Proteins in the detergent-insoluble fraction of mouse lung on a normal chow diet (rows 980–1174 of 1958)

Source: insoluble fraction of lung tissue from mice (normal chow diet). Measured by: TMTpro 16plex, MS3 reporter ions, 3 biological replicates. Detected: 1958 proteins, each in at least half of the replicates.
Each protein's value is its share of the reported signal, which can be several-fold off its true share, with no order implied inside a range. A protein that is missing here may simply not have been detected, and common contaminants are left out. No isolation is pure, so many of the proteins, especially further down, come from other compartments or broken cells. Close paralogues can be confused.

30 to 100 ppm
gene,accession
Aars1,Q8BGQ7
Abcd3,P55096
Abhd14b,Q8VCR7
Acin1,Q9JIX8
Acot13,Q9CQR4
Acot7,Q91V12
Acot9/Acot10,Q9R0X4
Acss1,Q99NB1
Adsl,P54822
Akr1c14,Q91WT7
Aldh3a2,P47740
Aldh4a1,Q8CHT0
Anp32e,P97822
Api5,O35841
Aspn,Q99MQ4
Atp5me,Q06185
Atp5mg,Q9CPQ8
Atp5mj,P56379
Bst2,Q8R2Q8
Btf3,Q64152
Btf3l4,Q9CQH7
Cadm1,Q8R5M8
Cavin3,Q91VJ2
Cbr3,Q8K354
Cd2ap,Q9JLQ0
Cemip2,Q5FWI3
Cetn2,Q9R1K9
Cnn3,Q9DAW9
Col18a1,P39061
Comt,O88587
Cops2,P61202
Cox6a1,P43024
Cpm,Q80V42
Cpt1a,P97742
Crkl,P47941
Csrp3,P50462
Cul1,Q9WTX6
Cxadr,P97792
Cybb,Q61093
Cyrib,Q921M7
Dbnl,Q62418
Dbt,P53395
Dcps,Q9DAR7
Ddb1,Q3U1J4
Ddt,O35215
Ddx1,Q91VR5
Ddx3x/Ddx3y/D1Pas1,Q62167
Dnajb11,Q99KV1
Dync1li1,Q8R1Q8
Eftud2,O08810
Eif1ax,Q8BMJ3
Eif2s3y/Eif2s3x,Q9Z0N2
Eif3c,Q8R1B4
Eif3i,Q9QZD9
Eif4a2,P10630
Eif4b,Q8BGD9
Eif5,P59325
Elavl1,P70372
Eloc,P83940
Endod1,Q8C522
Epn2,Q8CHU3
Eps8l2,Q99K30
Erap1,Q9EQH2
Fdps,Q920E5
Fetub,Q9QXC1
Fkbp2,P45878
Flii,Q9JJ28
G3bp1,P97855
Galk1,Q9R0N0
Gbe1,Q9D6Y9
Gclm,O09172
Glrx3,Q9CQM9
H6pd,Q8CFX1
Hint1,P70349
Hmgn5,Q9JL35
Hnrnpul1,Q8VDM6
Hrg,Q9ESB3
Hspa2,P17156
Ifi47,Q61635
Impa1,O55023
Ist1,Q9CX00
Itih1,Q61702
Kank2,Q8BX02
Lamp2,P17047
Lcn2,P11672
Lman1,Q9D0F3
Lrrfip1,Q3UZ39
Manf,Q9CXI5
Map2k1,P31938
Mapk14,P47811
Mapk3,Q63844
Mapre2,Q8R001
Mat2a,Q3THS6
Me1,P06801
Mmp9,P41245
Mtx2,O88441
Mycbp,Q9EQS3
Mycbp2,Q7TPH6
Myom2,Q14BI5
Naga,Q9QWR8
Nars1,Q8BP47
Naxe,Q8K4Z3
Ndufa10,Q99LC3
Ndufa6,Q9CQZ5
Ndufa7,Q9Z1P6
Ndufb7,Q9CR61
Ndufs5,Q99LY9
Ndufs6,P52503
Nmt1,O70310
Npnt,Q91V88
Nsfl1c,Q9CZ44
Nutf2,P61971
Ola1,Q9CZ30
Otub1,Q7TQI3
Parvb,Q9ES46
Pcdh1,Q8CFX3
Pdap1,Q3UHX2
Pdcd5,P56812
Pdlim5,Q8CI51
Pfkl,P12382
Pgls,Q9CQ60
Pitpna,P53810
Pitpnb,P53811
Plscr1,Q9JJ00
Pon3,Q62087
Ppm1f,Q8CGA0
Ppp2ca,P63330
Ppp3ca/Ppp3cc/Ppp3cb,P63328
Prkacb,P68181
Prkcsh,O08795
Psap,Q61207
Psip1,Q99JF8
Psma2,P49722
Psma4,Q9R1P0
Psmb7,P70195
Psmd11,Q8BG32
Psmd12,Q9D8W5
Ptgfrn,Q9WV91
Ptgr1,Q91YR9
Purb,O35295
Rab6a,P35279
Rnpep,Q8VCT3
Rpl13a,P19253
Rpl15,Q9CZM2
Rpl26,P61255
Rpl30,P62889
Rpl38,Q9JJI8
Rpl7,P14148
Rpl9,P51410
Rps14,P62264
Rps16,P14131
Rps28,P62858
Ruvbl1,P60122
Saa1,P05366
Sae1,Q9R1T2
Sar1a,P36536
Sars1,P26638
Scarb2,O35114
Sec11a,Q9R0P6
Septin5,Q9Z2Q6
Serpina6,Q06770
Sf3b1,Q99NB9
Sf3b2,Q3UJB0
Slc25a11,Q9CR62
Slc25a24,Q8BMD8
Slc3a2,P10852
Snrnp200,Q6P4T2
Sparcl1,P70663
Srl,Q7TQ48
Stat1,P42225
Stoml2,Q99JB2
Stx12,Q9ER00
Sugt1,Q9CX34
Swap70,Q6A028
Tbca,P48428
Tecr,Q9CY27
Tgfbi,P82198
Thbs1,P35441
Tln2,Q71LX4
Tmem43,Q9DBS1
Tmpo,Q61033
Tmx3,Q8BXZ1
Tnnc1,P19123
Tnni3,P48787
Tns2,Q8CGB6
Tuba4a,P68368
Txnl1,Q8CDN6
U2af2,P26369
Ubap2l,Q80X50
Uso1,Q9Z1Z0
Vps29,Q9QZ88
Vps4b/Vps4a,P46467
Vti1b,O88384
Washc2,Q6PGL7
Ybx1,P62960